# ZMO1722 – S-(hydroxymethyl)glutathione dehydrogenase, Zymomonas mobilis

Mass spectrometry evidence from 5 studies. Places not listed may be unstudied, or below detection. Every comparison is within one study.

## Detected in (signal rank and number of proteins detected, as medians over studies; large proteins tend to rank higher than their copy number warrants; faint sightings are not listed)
- cultured cells: #500 of 1500 (5 studies, 400 to 610)

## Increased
- cellobiose-adapted growth vs glucose growth [cell pellets of Zymomonas mobilis ZM4 expressing Caulobacter crescentus glycosyl hydrolase GH3]: 1.9× (n=3)
- minimal vs rich medium, anaerobic, stationary phase [Zymomonas mobilis ZM4 cells grown in minimal medium with glucose vs Zymomonas mobilis ZM4 cells grown in rich medium with glucose]: 1.7× (n=3)